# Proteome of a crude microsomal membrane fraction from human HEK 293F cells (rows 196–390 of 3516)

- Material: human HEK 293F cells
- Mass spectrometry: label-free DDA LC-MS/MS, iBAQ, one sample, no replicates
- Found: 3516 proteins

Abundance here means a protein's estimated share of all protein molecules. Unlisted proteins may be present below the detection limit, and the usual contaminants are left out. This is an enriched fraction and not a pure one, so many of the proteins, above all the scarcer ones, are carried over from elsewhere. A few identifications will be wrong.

| rank | gene | protein | amount (%) | usual location |
| --- | --- | --- | --- | --- |
| 196 | HMGB1 | High mobility group protein B1 | 0.11 | nucleus and chromosome |
| 197 | SNRPD1 | Small nuclear ribonucleoprotein Sm D1 | 0.11 | cytoplasm and cytosol |
| 198 | HNRNPC | Heterogeneous nuclear ribonucleoprotein C | 0.11 |  |
| 199 | EIF5A | Eukaryotic translation initiation factor 5A-1 | 0.11 | cytoplasm and nucleus |
| 200 | RPS5 | Small ribosomal subunit protein uS7 | 0.11 | cytoplasm and nucleus |
| 201 | MARCKS | Myristoylated alanine-rich C-kinase substrate | 0.11 | cell membrane and cytoplasm |
| 202 | HADH | Hydroxyacyl-coenzyme A dehydrogenase, mitochondrial | 0.1 | mitochondrion |
| 203 | CKB | Creatine kinase B-type | 0.1 | cytoplasm and cytosol |
| 204 | VDAC3 | Non-selective voltage-gated ion channel VDAC3 | 0.1 | mitochondrion and membrane |
| 205 | DDOST | Dolichyl-diphosphooligosaccharide--protein glycosyltransferase 48 kDa subunit | 0.1 | endoplasmic reticulum |
| 206 | EEF1D | Elongation factor 1-delta | 0.099 | nucleus |
| 207 | IMMT | MICOS complex subunit MIC60 | 0.098 | mitochondrion |
| 208 | HNRNPK | Heterogeneous nuclear ribonucleoprotein K | 0.097 | cytoplasm and nucleus |
| 209 | VCP | Transitional endoplasmic reticulum ATPase | 0.097 | cytoplasm and cytosol |
| 210 | HSP90AB1 | Heat shock protein HSP 90-beta | 0.097 | cytoplasm and melanosome |
| 211 | HSD17B12 | Very-long-chain 3-oxoacyl-CoA reductase | 0.096 | endoplasmic reticulum |
| 212 | FKBP3 | Peptidyl-prolyl cis-trans isomerase FKBP3 | 0.096 | nucleus |
| 213 | ARL8B | ADP-ribosylation factor-like protein 8B | 0.096 | late endosome membrane and lysosome |
| 214 | EEF1B2 | Elongation factor 1-beta | 0.095 |  |
| 215 | HYOU1 | Hypoxia up-regulated protein 1 | 0.095 | endoplasmic reticulum |
| 216 | RPL30 | Large ribosomal subunit protein eL30 | 0.094 | cytoplasm |
| 217 | SRSF3 | Serine/arginine-rich splicing factor 3 | 0.094 | nucleus and cytoplasm |
| 218 | PDHA1 | Pyruvate dehydrogenase E1 component subunit alpha, somatic form, mitochondrial | 0.094 | mitochondrion |
| 219 | ATP5PO | ATP synthase peripheral stalk subunit OSCP, mitochondrial | 0.093 | mitochondrion |
| 220 | NME2 | Nucleoside diphosphate kinase B | 0.093 | cytoplasm and cell projection |
| 221 | SERBP1 | SERPINE1 mRNA-binding protein 1 | 0.093 | cytoplasm and nucleus |
| 222 | ACO2 | Aconitate hydratase, mitochondrial | 0.092 | mitochondrion |
| 223 | SLC25A11 | Mitochondrial 2-oxoglutarate/malate carrier protein | 0.092 | mitochondrion |
| 224 | AIFM1 | Apoptosis-inducing factor 1, mitochondrial | 0.092 | mitochondrion and cytoplasm |
| 225 | ANXA6 | Annexin A6 | 0.091 | cytoplasm and melanosome |
| 226 | SOD2 | Superoxide dismutase [Mn], mitochondrial | 0.091 | mitochondrion |
| 227 | SPCS3 | Signal peptidase complex subunit 3 | 0.09 | endoplasmic reticulum |
| 228 | SRSF2 | Serine/arginine-rich splicing factor 2 | 0.089 | nucleus and nucleoplasm |
| 229 | PGRMC1 | Membrane-associated progesterone receptor component 1 | 0.089 | microsome membrane and smooth endoplasmic reticulum membrane |
| 230 | TUBB | Tubulin beta chain | 0.088 | cytoplasm and cytoskeleton |
| 231 | TXNDC12 | Thioredoxin domain-containing protein 12 | 0.087 | endoplasmic reticulum |
| 232 | ALDH18A1 | Delta-1-pyrroline-5-carboxylate synthase | 0.086 | mitochondrion |
| 233 | PA2G4 | Proliferation-associated protein 2G4 | 0.085 | cytoplasm and nucleus |
| 234 | SRPRB | Signal recognition particle receptor subunit beta | 0.085 | endoplasmic reticulum |
| 235 | HADHA | Trifunctional enzyme subunit alpha, mitochondrial | 0.084 | mitochondrion |
| 236 | SSR1 | Translocon-associated protein subunit alpha | 0.084 | endoplasmic reticulum |
| 237 | IGF2BP1 | Insulin-like growth factor 2 mRNA-binding protein 1 | 0.084 | nucleus and cytoplasm |
| 238 | CCT8 | T-complex protein 1 subunit theta | 0.083 | cytoplasm and cytoskeleton |
| 239 | ALDH2 | Aldehyde dehydrogenase, mitochondrial | 0.083 | mitochondrion |
| 240 | SPCS1 | Signal peptidase complex subunit 1 | 0.083 | endoplasmic reticulum |
| 241 | EMD | Emerin | 0.082 | nucleus |
| 242 | VAMP3 | Vesicle-associated membrane protein 3 | 0.082 | early endosome membrane and recycling endosome membrane |
| 243 | UQCRFS1/UQCRFS1P1 | Cytochrome b-c1 complex subunit Rieske, mitochondrial | 0.082 | mitochondrion |
| 244 | PARP1 | Poly [ADP-ribose] polymerase 1 | 0.082 | chromosome and nucleus |
| 245 | ATP1B3 | Sodium/potassium-transporting ATPase subunit beta-3 | 0.081 | apical cell membrane and basolateral cell membrane |
| 246 | SDHB | Succinate dehydrogenase [ubiquinone] iron-sulfur subunit, mitochondrial | 0.081 | mitochondrion |
| 247 | TMED2 | Transmembrane emp24 domain-containing protein 2 | 0.081 | cytoplasmic vesicle membrane and cytoplasmic vesicle |
| 248 | RPL34 | Large ribosomal subunit protein eL34 | 0.081 | cytoplasm and cytosol |
| 249 | TIMM50 | Mitochondrial import inner membrane translocase subunit TIM50 | 0.08 | mitochondrion and nucleus |
| 250 | TXN2 | Thioredoxin, mitochondrial | 0.08 | mitochondrion |
| 251 | SSR4 | Translocon-associated protein subunit delta | 0.08 | endoplasmic reticulum |
| 252 | STOML2 | Stomatin-like protein 2, mitochondrial | 0.079 | cell membrane and mitochondrion |
| 253 | LMNB1 | Lamin-B1 | 0.079 | nucleus |
| 254 | TMED9 | Transmembrane emp24 domain-containing protein 9 | 0.078 | endoplasmic reticulum and Golgi |
| 255 | XRCC6 | X-ray repair cross-complementing protein 6 | 0.078 | nucleus and chromosome |
| 256 | SND1 | Staphylococcal nuclease domain-containing protein 1 | 0.078 | cytoplasm and nucleus |
| 257 | HADHB | Trifunctional enzyme subunit beta, mitochondrial | 0.078 | mitochondrion and endoplasmic reticulum |
| 258 | REEP5 | Receptor expression-enhancing protein 5 | 0.078 | endoplasmic reticulum and sarcoplasmic reticulum membrane |
| 259 | ARL6IP5 | PRA1 family protein 3 | 0.078 | endoplasmic reticulum and cell membrane |
| 260 | PYCR2 | Pyrroline-5-carboxylate reductase 2 | 0.077 | cytoplasm and mitochondrion |
| 261 | NDUFA4 | Cytochrome c oxidase subunit NDUFA4 | 0.077 | mitochondrion |
| 262 | RAB2A | Ras-related protein Rab-2A | 0.076 | endoplasmic reticulum and melanosome |
| 263 | MARCKSL1 | MARCKS-related protein | 0.076 | cytoplasm and cytoskeleton |
| 264 | ZMPSTE24 | CAAX prenyl protease 1 homolog | 0.076 | endoplasmic reticulum and nucleus |
| 265 | FUS | RNA-binding protein FUS | 0.075 | nucleus |
| 266 | POLDIP3 | Polymerase delta-interacting protein 3 | 0.075 | nucleus and cytoplasm |
| 267 | SDHA | Succinate dehydrogenase [ubiquinone] flavoprotein subunit, mitochondrial | 0.075 | mitochondrion |
| 268 | SLC25A13 | Electrogenic aspartate/glutamate antiporter SLC25A13, mitochondrial | 0.075 | mitochondrion |
| 269 | RER1 | Protein RER1 | 0.075 | Golgi |
| 270 | TXN | Thioredoxin | 0.075 | nucleus and cytoplasm |
| 271 | NPM1 | Nucleophosmin | 0.074 | nucleus and nucleolus |
| 272 | IDH2 | Isocitrate dehydrogenase [NADP], mitochondrial | 0.073 | mitochondrion |
| 273 | ECHS1 | Enoyl-CoA hydratase, mitochondrial | 0.073 | mitochondrion |
| 274 | COX5B | Cytochrome c oxidase subunit 5B, mitochondrial | 0.073 | mitochondrion |
| 275 | ATP5PD | ATP synthase peripheral stalk subunit d, mitochondrial | 0.073 | mitochondrion |
| 276 | HNRNPAB | Heterogeneous nuclear ribonucleoprotein A/B | 0.072 | nucleus and cytoplasm |
| 277 | FLOT2 | Flotillin-2 | 0.072 | cell membrane and membrane |
| 278 | HNRNPU | Heterogeneous nuclear ribonucleoprotein U | 0.071 | nucleus and chromosome |
| 279 | CISD2 | CDGSH iron-sulfur domain-containing protein 2 | 0.071 | endoplasmic reticulum and mitochondrion |
| 280 | FLOT1 | Flotillin-1 | 0.071 | cell membrane and endosome |
| 281 | SURF4 | Surfeit locus protein 4 | 0.071 | endoplasmic reticulum and Golgi |
| 282 | UQCRC1 | Cytochrome b-c1 complex subunit 1, mitochondrial | 0.07 | mitochondrion |
| 283 | IDH3A | Isocitrate dehydrogenase [NAD] subunit alpha, mitochondrial | 0.07 | mitochondrion |
| 284 | LMAN2 | Vesicular integral-membrane protein VIP36 | 0.07 | endoplasmic reticulum and Golgi |
| 285 | RAB10 | Ras-related protein Rab-10 | 0.07 | cytoplasmic vesicle membrane and Golgi |
| 286 | CYB5B | Cytochrome b5 type B | 0.069 | mitochondrion |
| 287 | GLUD1/GLUD2 | Glutamate dehydrogenase 1, mitochondrial | 0.069 | mitochondrion and endoplasmic reticulum |
| 288 | APMAP | Adipocyte plasma membrane-associated protein | 0.069 | membrane |
| 289 | DDX3X | ATP-dependent RNA helicase DDX3X | 0.068 | cell membrane and nucleus |
| 290 | ECI1 | Enoyl-CoA delta isomerase 1, mitochondrial | 0.068 | mitochondrion |
| 291 | TPI1 | Triosephosphate isomerase | 0.067 | cytoplasm |
| 292 | MYL6 | Myosin light polypeptide 6 | 0.067 |  |
| 293 | BASP1 | Brain acid soluble protein 1 | 0.066 | cell membrane and cell projection |
| 294 | NNT | NAD(P) transhydrogenase, mitochondrial | 0.066 | mitochondrion |
| 295 | ERLIN2 | Erlin-2 | 0.066 | endoplasmic reticulum |
| 296 | RPL32 | Large ribosomal subunit protein eL32 | 0.066 | cytoplasm |
| 297 | RHOA | Transforming protein RhoA | 0.065 | cell membrane and cytoplasm |
| 298 | CCT2 | T-complex protein 1 subunit beta | 0.065 | cytoplasm |
| 299 | STT3A | Dolichyl-diphosphooligosaccharide--protein glycosyltransferase subunit STT3A | 0.064 | endoplasmic reticulum |
| 300 | ALDH3A2 | Aldehyde dehydrogenase family 3 member A2 | 0.064 | microsome membrane and endoplasmic reticulum |
| 301 | TECR | Very-long-chain enoyl-CoA reductase | 0.064 | endoplasmic reticulum |
| 302 | LDHA | L-lactate dehydrogenase A chain | 0.064 | cytoplasm |
| 303 | HIBADH | 3-hydroxyisobutyrate dehydrogenase, mitochondrial | 0.063 | mitochondrion |
| 304 | NDUFB3 | NADH dehydrogenase [ubiquinone] 1 beta subcomplex subunit 3 | 0.063 | mitochondrion |
| 305 | CPVL | Probable serine carboxypeptidase CPVL | 0.063 |  |
| 306 | TOMM20 | Mitochondrial import receptor subunit TOM20 homolog | 0.063 | mitochondrion |
| 307 | HMGB3 | High mobility group protein B3 | 0.063 | nucleus and chromosome |
| 308 | MIF | Macrophage migration inhibitory factor | 0.063 | secreted and cytoplasm |
| 309 | PTBP1 | Polypyrimidine tract-binding protein 1 | 0.062 | nucleus |
| 310 | ATAD3A | ATPase family AAA domain-containing protein 3A | 0.062 | mitochondrion |
| 311 | DNAJB11 | DnaJ homolog subfamily B member 11 | 0.062 | endoplasmic reticulum |
| 312 | TIMM23 | Mitochondrial import inner membrane translocase subunit Tim23 | 0.062 | mitochondrion |
| 313 | BCAP31 | B-cell receptor-associated protein 31 | 0.062 | endoplasmic reticulum |
| 314 | ALDH7A1 | Alpha-aminoadipic semialdehyde dehydrogenase | 0.062 | cytoplasm and cytosol |
| 315 | CHCHD3 | MICOS complex subunit MIC19 | 0.062 | mitochondrion and cytoplasm |
| 316 | TOMM70 | Mitochondrial import receptor subunit TOM70 | 0.061 | mitochondrion |
| 317 | G3BP1 | Ras GTPase-activating protein-binding protein 1 | 0.061 | cytoplasm and cytosol |
| 318 | LONP1 | Lon protease homolog, mitochondrial | 0.061 | mitochondrion |
| 319 | HNRNPH1 | Heterogeneous nuclear ribonucleoprotein H | 0.061 | nucleus and nucleoplasm |
| 320 | GATD3 | Glutamine amidotransferase-like class 1 domain-containing protein 3, mitochondrial | 0.061 | mitochondrion |
| 321 | TAGLN2 | Transgelin-2 | 0.061 |  |
| 322 | HM13 | Signal peptide peptidase | 0.06 | endoplasmic reticulum and membrane |
| 323 | COLGALT1 | Procollagen galactosyltransferase 1 | 0.06 | endoplasmic reticulum |
| 324 | CCT5 | T-complex protein 1 subunit epsilon | 0.06 | cytoplasm and cytoskeleton |
| 325 | DLAT | Dihydrolipoyllysine-residue acetyltransferase component of pyruvate dehydrogenase complex, mitochondrial | 0.059 | mitochondrion |
| 326 | PIN4 | Peptidyl-prolyl cis-trans isomerase NIMA-interacting 4 | 0.059 | nucleus and nucleolus |
| 327 | PRDX5 | Peroxiredoxin-5, mitochondrial | 0.059 | mitochondrion and cytoplasm |
| 328 | GRSF1 | G-rich sequence factor 1 | 0.059 | mitochondrion and cytoplasm |
| 329 | BSG | Basigin | 0.059 | melanosome and cell membrane |
| 330 | CD99 | CD99 antigen | 0.058 | membrane |
| 331 | SFPQ | Splicing factor, proline- and glutamine-rich | 0.058 | nucleus and cytoplasm |
| 332 | SUCLG2 | Succinate--CoA ligase [GDP-forming] subunit beta, mitochondrial | 0.058 | mitochondrion |
| 333 | NDUFS3 | NADH dehydrogenase [ubiquinone] iron-sulfur protein 3, mitochondrial | 0.058 | mitochondrion |
| 334 | GSTP1 | Glutathione S-transferase P | 0.057 | cytoplasm and mitochondrion |
| 335 | PARK7 | Parkinson disease protein 7 | 0.056 | cell membrane and cytoplasm |
| 336 | TRMT10C | tRNA methyltransferase 10 homolog C | 0.056 | mitochondrion |
| 337 | PCNA | Proliferating cell nuclear antigen | 0.056 | nucleus |
| 338 | TSPAN3 | Tetraspanin-3 | 0.056 | membrane |
| 339 | SRP14 | Signal recognition particle 14 kDa protein | 0.056 | cytoplasm |
| 340 | SEC22B | Vesicle-trafficking protein SEC22b | 0.056 | endoplasmic reticulum and Golgi |
| 341 | RPL17 | Large ribosomal subunit protein uL22 | 0.055 | cytoplasm |
| 342 | ACADM | Medium-chain specific acyl-CoA dehydrogenase, mitochondrial | 0.055 | mitochondrion |
| 343 | HDLBP | Vigilin | 0.055 | cytoplasm and nucleus |
| 344 | KTN1 | Kinectin | 0.055 | endoplasmic reticulum |
| 345 | PABPC1 | Polyadenylate-binding protein 1 | 0.055 | cytoplasm and stress granule |
| 346 | ERP44 | Endoplasmic reticulum resident protein 44 | 0.055 | endoplasmic reticulum |
| 347 | MRPL41 | Large ribosomal subunit protein mL41 | 0.055 | mitochondrion |
| 348 | ACTN4 | Alpha-actinin-4 | 0.055 | nucleus and cytoplasm |
| 349 | MRPL19 | Large ribosomal subunit protein bL19m | 0.055 | mitochondrion |
| 350 | CCDC47 | PAT complex subunit CCDC47 | 0.054 | endoplasmic reticulum and rough endoplasmic reticulum membrane |
| 351 | AGK | Acylglycerol kinase, mitochondrial | 0.054 | mitochondrion |
| 352 | PCBP2 | Poly(rC)-binding protein 2 | 0.054 | nucleus and cytoplasm |
| 353 | SEPTIN11 | Septin-11 | 0.053 | cytoplasm and cytoskeleton |
| 354 | DLST | Dihydrolipoyllysine-residue succinyltransferase component of 2-oxoglutarate dehydrogenase complex, mitochondrial | 0.053 | mitochondrion and nucleus |
| 355 | PRAF2 | PRA1 family protein 2 | 0.053 | endosome membrane |
| 356 | SYNCRIP | Heterogeneous nuclear ribonucleoprotein Q | 0.053 | cytoplasm and microsome |
| 357 | ARCN1 | Coatomer subunit delta | 0.053 | cytoplasm and Golgi |
| 358 | ALG8 | Dolichyl pyrophosphate Glc1Man9GlcNAc2 alpha-1,3-glucosyltransferase | 0.053 | endoplasmic reticulum |
| 359 | HNRNPM | Heterogeneous nuclear ribonucleoprotein M | 0.053 | nucleus and nucleolus |
| 360 | SSR3 | Translocon-associated protein subunit gamma | 0.052 | endoplasmic reticulum |
| 361 | FKBP2 | Peptidyl-prolyl cis-trans isomerase FKBP2 | 0.052 | endoplasmic reticulum |
| 362 | TMEM109 | Voltage-gated monoatomic cation channel TMEM109 | 0.052 | nucleus and endoplasmic reticulum |
| 363 | VAPB | Vesicle-associated membrane protein-associated protein B/C | 0.052 | endoplasmic reticulum |
| 364 | EZR | Ezrin | 0.051 | apical cell membrane and cell projection |
| 365 | LAMTOR5 | Ragulator complex protein LAMTOR5 | 0.051 | lysosome and cytoplasm |
| 366 | PTMA | Prothymosin alpha | 0.05 | nucleus |
| 367 | LETM1 | Mitochondrial proton/calcium exchanger protein | 0.05 | mitochondrion |
| 368 | B4DLN1 | Mitochondrial dicarboxylate carrier | 0.05 |  |
| 369 | DAD1 | Dolichyl-diphosphooligosaccharide--protein glycosyltransferase subunit DAD1 | 0.05 | endoplasmic reticulum |
| 370 | RAB18 | Ras-related protein Rab-18 | 0.05 | endoplasmic reticulum and Golgi |
| 371 | UBE2D3 | Ubiquitin-conjugating enzyme E2 D3 | 0.05 | cell membrane and endosome membrane |
| 372 | OCIAD1 | OCIA domain-containing protein 1 | 0.05 | endosome |
| 373 | NDUFS1 | NADH-ubiquinone oxidoreductase 75 kDa subunit, mitochondrial | 0.049 | mitochondrion |
| 374 | CCT6A | T-complex protein 1 subunit zeta | 0.049 | cytoplasm |
| 375 | TCP1 | T-complex protein 1 subunit alpha | 0.049 | cytoplasm and cytosol |
| 376 | GM2A | Ganglioside GM2 activator | 0.049 | lysosome |
| 377 | ACAA2 | 3-ketoacyl-CoA thiolase, mitochondrial | 0.049 | mitochondrion |
| 378 | CBX3 | Chromobox protein homolog 3 | 0.049 | nucleus |
| 379 | NDUFS7 | NADH dehydrogenase [ubiquinone] iron-sulfur protein 7, mitochondrial | 0.049 | mitochondrion |
| 380 | DBN1 | Drebrin | 0.049 | cytoplasm and cell projection |
| 381 | CDK5RAP3 | CDK5 regulatory subunit-associated protein 3 | 0.049 | endoplasmic reticulum and cytoplasm |
| 382 | PGAM5 | Serine/threonine-protein phosphatase PGAM5, mitochondrial | 0.048 | mitochondrion |
| 383 | TIMM44 | Mitochondrial import inner membrane translocase subunit TIM44 | 0.048 | mitochondrion |
| 384 | SOD1 | Superoxide dismutase [Cu-Zn] | 0.048 | cytoplasm and nucleus |
| 385 | ALDOA | Fructose-bisphosphate aldolase A | 0.048 | cytoplasm and myofibril |
| 386 | ARHGDIA | Rho GDP-dissociation inhibitor 1 | 0.048 | cytoplasm |
| 387 | ECI2 | Enoyl-CoA delta isomerase 2 | 0.048 | mitochondrion and peroxisome |
| 388 | NSDHL | Sterol-4-alpha-carboxylate 3-dehydrogenase, decarboxylating | 0.048 | endoplasmic reticulum and lipid droplet |
| 389 | LAMP2 | Lysosome-associated membrane glycoprotein 2 | 0.048 | lysosome and endosome membrane |
| 390 | LAMP1 | Lysosome-associated membrane glycoprotein 1 | 0.047 | lysosome and endosome membrane |